Sus scrofa HMCN1 (Hemicentin-1) [A0A287BDY5]

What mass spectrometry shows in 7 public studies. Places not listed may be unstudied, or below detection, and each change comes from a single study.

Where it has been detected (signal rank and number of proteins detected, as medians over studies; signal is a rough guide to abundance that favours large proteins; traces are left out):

stomach pylorus [rank 880 of 3000 (1 study)]
pancreatic ductal organoids [rank 1700 of 8300 (1 study)]
artery [rank 900 of 2100 (1 study)]
lung lower lobe [rank 1700 of 3200 (1 study)]
lung [rank 1600 of 2800 (2 studies, 530 to 2600)]
lung upper lobe [rank 1700 of 2900 (1 study)]
lung [rank 3400 of 6100 (1 study)]

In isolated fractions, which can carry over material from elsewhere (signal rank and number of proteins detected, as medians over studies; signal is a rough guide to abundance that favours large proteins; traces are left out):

artery, decellularized extracellular matrix [rank 170 of 2400 (1 study)]